== Rattus norvegicus Mink1, Misshapen-like kinase 1 [F1LP90] ==

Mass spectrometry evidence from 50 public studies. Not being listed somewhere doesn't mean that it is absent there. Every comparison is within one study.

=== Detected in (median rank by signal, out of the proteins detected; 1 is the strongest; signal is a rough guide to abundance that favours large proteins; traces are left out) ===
• NR8383 macrophages; no. 85 of 1300 (1 study)
• lateral septum; no. 490 of 3800 (1 study)
• frontal cortex; no. 660 of 5800 (2 studies, 370 to 950)
• nucleus accumbens; no. 800 of 5900 (2 studies, 650 to 960)
• medial amygdala; no. 700 of 4500 (1 study)
• neurointermediate lobe of pituitary; no. 960 of 7400 (2 studies, 710 to 1200)
• hippocampus; no. 770 of 4400 (9 studies, middle half 580 to 1300)
• visual cortex; no. 540 of 1900 (1 study)
• INS-1E cells; no. 1300 of 10000 (1 study)
• medial prefrontal cortex; no. 910 of 4500 (1 study)
• NR8383 cells; no. 820 of 3700 (2 studies, 110 to 1500)
• lung; no. 1100 of 5100 (3 studies, 800 to 3400)
• muscle; no. 690 of 1400 (1 study)
• cerebral cortex; no. 1200 of 3900 (1 study)
• skeletal muscle; no. 820 of 1700 (1 study)
• brain; no. 1100 of 3100 (6 studies, 470 to 1700)
• INS-1 832/13 cells; no. 1300 of 3200 (1 study)
• heart; no. 1800 of 6400 (3 studies, 1300 to 3200)
• PC12 cells; no. 990 of 1900 (1 study)
• neocortex; no. 1400 of 3300 (1 study)
• spleen; no. 1300 of 2600 (1 study)
• cerebellum molecular layer; no. 1800 of 5100 (1 study)
• cerebellar white matter; no. 1800 of 4900 (1 study)
• testis; no. 1500 of 2900 (2 studies, 1200 to 1800)
• liver; no. 2300 of 4600 (3 studies, 1400 to 4600)
• spinal cord; no. 2800 of 5500 (4 studies, 590 to 4100)
• trigeminal ganglion; no. 2900 of 4800 (1 study)
• INS-1 cells; no. 3000 of 5000 (1 study)
• glomerulus; no. 3500 of 6200 (1 study)
• cardiomyocytes; no. 3400 of 5500 (1 study)
• kidney; no. 3500 of 5400 (2 studies, 1400 to 5500)
• bone marrow mesenchymal stromal cells; no. 4300 of 7300 (1 study)
• kidney tubules; no. 3900 of 5900 (1 study)
• cultured neuronal cells; no. 4400 of 6300 (1 study)

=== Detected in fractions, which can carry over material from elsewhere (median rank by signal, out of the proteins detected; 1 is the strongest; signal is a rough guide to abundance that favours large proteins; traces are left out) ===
• frontal cortex, synaptosomes; no. 360 of 6700 (1 study)
• INS-1E cells, cytoplasm; no. 920 of 6800 (1 study)
• INS-1E cells, membranes; no. 1300 of 9300 (1 study)
• hippocampus, synaptoneurosomes; no. 860 of 3800 (1 study)
• INS-1E cells, nucleus; no. 1900 of 9300 (1 study)

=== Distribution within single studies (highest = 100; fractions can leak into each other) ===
• brain 100, skeletal muscle 38, lung 34, heart 25, down to kidney 13
• fractions of INS-1E cells: cytoplasm 100, whole 57, membranes 49, nucleus 39

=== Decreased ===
• right cerebral cortex of adult rats; MCAO with 7 days reperfusion vs sham: 1.6-fold (n=4)
• right cerebral cortex of adult rats; MCAO with 14 days reperfusion vs sham: 1.6-fold (n=4)
• rat INS-1E insulinoma cells; thapsigargin 200 nM (16 h) vs untreated: 1.5-fold (n=2)
• rat INS-1E insulinoma cells; thapsigargin 200 nM (24 h) vs untreated: 1.4-fold (n=2)

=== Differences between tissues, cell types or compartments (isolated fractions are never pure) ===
• Rattus norvegicus brain; synaptic vesicle fraction vs synaptosome fraction: 3.8-fold lower (n=3)
• Rattus norvegicus INS-1E cells; nucleus vs total lysate: 1.5-fold lower (n=3)
• Rattus norvegicus; kidney vs lung: 2.4-fold lower (n=8, technical repeats)
• Rattus norvegicus; liver vs brain: 6.9-fold lower (n=8, technical repeats)
• Rattus norvegicus; skeletal muscle vs liver, both fresh frozen: 21-fold higher (n=4)

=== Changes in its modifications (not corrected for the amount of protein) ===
• S602 phosphorylation (F1LP90): differentiated rat L6 myotubes; thapsigargin vs untreated: 1.8-fold higher (n=4)